**Mycobacterium tuberculosis Putative ligase Rv1013 (pks16)**

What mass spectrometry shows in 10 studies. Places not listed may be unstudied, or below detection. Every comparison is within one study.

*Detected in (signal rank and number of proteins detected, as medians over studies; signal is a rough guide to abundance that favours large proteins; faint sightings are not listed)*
* cultured cells; #580 of 2100 (10 studies, middle half 470 to 610)

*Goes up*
* Mycobacterium tuberculosis H37Ra cells grown in 7H9 medium with OADC | corramycin (0.125x MIC, 5 d) vs DMSO | 1.6-fold (n=4)

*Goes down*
* cell lysate of Mycobacterium tuberculosis clinical isolate S169 cultures | acid stress pH 4.5 vs pH 6.5 | 3-fold (n=3)